== Ferrochelatase (FECH), Chlorocebus sabaeus [A0A0D9RZX7] ==

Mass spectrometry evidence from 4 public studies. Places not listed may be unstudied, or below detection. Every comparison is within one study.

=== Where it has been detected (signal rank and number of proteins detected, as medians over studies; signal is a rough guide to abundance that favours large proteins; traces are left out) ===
Vero E6 cells (Chlorocebus sabaeus with Severe acute respiratory syndrome coronavirus 2)	no. 1600 of 4400 (3 studies, 1300 to 2300)
Vero E6 cells	no. 1900 of 5100 (2 studies, 1600 to 2200)
COS-7 cells	no. 4200 of 7900 (1 study)